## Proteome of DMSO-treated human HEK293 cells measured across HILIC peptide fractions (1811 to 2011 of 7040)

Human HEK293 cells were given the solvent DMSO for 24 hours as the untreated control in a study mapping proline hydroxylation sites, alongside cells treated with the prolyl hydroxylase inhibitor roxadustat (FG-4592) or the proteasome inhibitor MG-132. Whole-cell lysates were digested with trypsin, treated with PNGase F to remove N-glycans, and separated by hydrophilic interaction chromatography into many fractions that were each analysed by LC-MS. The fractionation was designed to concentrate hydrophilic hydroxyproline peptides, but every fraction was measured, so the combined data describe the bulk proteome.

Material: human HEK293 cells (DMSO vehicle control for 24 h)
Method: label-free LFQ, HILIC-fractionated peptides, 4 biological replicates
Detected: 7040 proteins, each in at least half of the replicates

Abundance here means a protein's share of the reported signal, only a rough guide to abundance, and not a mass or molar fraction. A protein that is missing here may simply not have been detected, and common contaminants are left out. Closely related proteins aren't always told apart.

ABR: 86 ppm; CAPN2: 86 ppm; RPF2: 86 ppm; TERF2IP: 86 ppm; POLR2H: 85 ppm; PWP2: 85 ppm; CKMT1A: 85 ppm; CREG1: 85 ppm; SF3B6: 85 ppm; NOL9: 85 ppm; SUPT6H: 85 ppm; TLE3: 85 ppm; CPOX: 85 ppm; DCXR: 85 ppm; ADISSP: 85 ppm; FAM98B: 85 ppm; TBRG4: 85 ppm; PPA2: 85 ppm; YAF2: 85 ppm; PDCL3: 85 ppm; PDCD6: 85 ppm; UBA6: 85 ppm; GPHN: 85 ppm; POR: 84 ppm; CARM1: 84 ppm.
RAB2A: 84 ppm; SH3GL1: 84 ppm; XRCC1: 84 ppm; RBM28: 84 ppm; SLC25A10: 84 ppm; NOP10: 84 ppm; ATP13A1: 84 ppm; ACACA: 83 ppm; POLR2A: 83 ppm; AKR7A2: 83 ppm; LEMD3: 83 ppm; SKIC3: 83 ppm; AKAP12: 83 ppm; GATAD2B: 83 ppm; TUBGCP3: 83 ppm; IDH2: 83 ppm; HMMR: 82 ppm; OXSR1: 82 ppm; PAPOLA: 82 ppm; HDHD5: 82 ppm; PDE4DIP: 82 ppm; SH3GLB1: 82 ppm; BID: 82 ppm; CMSS1: 82 ppm; NUP210: 82 ppm.
DUSP3: 82 ppm; ZFHX3: 82 ppm; DYNC1LI2: 82 ppm; DIABLO: 82 ppm; COTL1: 82 ppm; MRPL45: 81 ppm; PATL1: 81 ppm; RRP15: 81 ppm; RPS6KB1: 81 ppm; SMARCA4: 81 ppm; MRPL40: 81 ppm; CCNB1: 81 ppm; TOMM22: 81 ppm; PCLAF: 81 ppm; ECI2: 81 ppm; C8orf33: 81 ppm; RAB18: 81 ppm; LRPAP1: 81 ppm; SNX5: 81 ppm; CTNNB1: 81 ppm; RAB5B: 81 ppm; CLASP1: 80 ppm; NTPCR: 80 ppm; UFL1: 80 ppm; PRPF38A: 80 ppm.
CPSF7: 80 ppm; NDUFB5: 80 ppm; CDC34: 80 ppm; AP3D1: 80 ppm; NUSAP1: 80 ppm; ZC3H14: 80 ppm; SDHC: 80 ppm; C11orf98: 80 ppm; CUL2: 80 ppm; CLPTM1: 80 ppm; DHX36: 80 ppm; HGS: 80 ppm; GAA: 79 ppm; MT-CO3: 79 ppm; YTHDC1: 79 ppm; TM9SF3: 79 ppm; ADD3: 79 ppm; ARFIP1: 79 ppm; LSM5: 79 ppm; SKIC8: 79 ppm; S100A13: 79 ppm; PMPCA: 79 ppm; LYPLA1: 79 ppm; CUL9: 79 ppm; MLLT11: 79 ppm.
POFUT1: 79 ppm; MMGT1: 79 ppm; POLR2J/POLR2J3/POLR2J2: 79 ppm; SAMHD1: 79 ppm; FDXR: 78 ppm; MRPL28: 78 ppm; PRCP: 78 ppm; NDUFAF4: 78 ppm; PDXDC1: 78 ppm; POLRMT: 78 ppm; PUDP: 78 ppm; ERLIN2: 78 ppm; ACAA2: 78 ppm; RPP30: 78 ppm; NSA2: 78 ppm; FLOT2: 78 ppm; HIBCH: 78 ppm; YKT6: 78 ppm; TIMM8B: 77 ppm; NAPA: 77 ppm; ZNF326: 77 ppm; FXR2: 77 ppm; MGST3: 77 ppm; NXN: 77 ppm; RBM10: 77 ppm.
PICALM: 77 ppm; BAG1: 77 ppm; JUP: 77 ppm; LXN: 77 ppm; MRPL47: 77 ppm; FAM136A: 77 ppm; XAB2: 77 ppm; SLC25A4: 76 ppm; HAGH: 76 ppm; RNF20: 76 ppm; EPB41: 76 ppm; PEPD: 76 ppm; GIPC1: 76 ppm; NT5DC1: 76 ppm; PSMD9: 76 ppm; MRPL1: 76 ppm; GCLM: 76 ppm; AAGAB: 76 ppm; EIF2B4: 75 ppm; GNG5: 75 ppm; NUFIP2: 75 ppm; MRPS6: 75 ppm; PSME2: 75 ppm; TNIK: 75 ppm; AP1G1: 75 ppm.
GMNN: 75 ppm; PODXL: 75 ppm; TPP1: 75 ppm; DRG2: 75 ppm; MAP1B: 75 ppm; KDM1A: 75 ppm; CLPTM1L: 75 ppm; FXN: 75 ppm; MACF1: 75 ppm; EPS15L1: 75 ppm; FBLL1: 75 ppm; RAP2C: 75 ppm; ERLIN1: 75 ppm; RHOT2: 75 ppm; STX18: 75 ppm; POLDIP2: 75 ppm; KNOP1: 75 ppm; TOR1AIP2: 75 ppm; MRPL58: 75 ppm; MAP1LC3B2/MAP1LC3B: 75 ppm; FAH: 75 ppm; GPS1: 75 ppm; SAAL1: 74 ppm; NOMO2/NOMO3: 74 ppm; CORO1B: 74 ppm.
CSRP2: 74 ppm; MRPL48: 74 ppm; MRPL49: 74 ppm; RNF25: 74 ppm; AUP1: 74 ppm; SRPRA: 74 ppm; WDR18: 74 ppm; PUS7: 74 ppm; COQ8A: 74 ppm; PAPSS1: 74 ppm; SEC23B: 74 ppm; GBF1: 74 ppm; DR1: 74 ppm; CD59: 74 ppm; FAM50A: 74 ppm; PC: 74 ppm; NOP16: 74 ppm; GDI1: 74 ppm; EIF4G3: 74 ppm; CLPX: 74 ppm; ARF5: 74 ppm; MFF: 73 ppm; LARP7: 73 ppm; VPS25: 73 ppm; GTPBP3: 73 ppm.
TACO1: 73 ppm.